# Mus musculus Asb4 Ankyrin repeat and SOCS box protein 4 [Q9WV71]

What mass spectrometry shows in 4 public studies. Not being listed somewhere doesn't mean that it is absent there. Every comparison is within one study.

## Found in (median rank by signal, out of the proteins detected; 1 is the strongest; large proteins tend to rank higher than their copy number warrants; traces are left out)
- GT1-7 cells [no. 2600 of 4200 (1 study)]
- gastrocnemius muscle [no. 2800 of 4700 (2 studies, 2500 to 3000)]

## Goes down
- muscle-specific Taz knockout vs wild type, both on high-fat control diet — gastrocnemius muscle of adult male mice — 1.6× (n=5)
- muscle-specific Taz knockout vs wild type, both on high-fat diet with fish oil — gastrocnemius muscle of adult male mice — 2× (n=4)
- Pkp2 conditional knockout vs control — right ventricle of mice — 3.3× (n=5)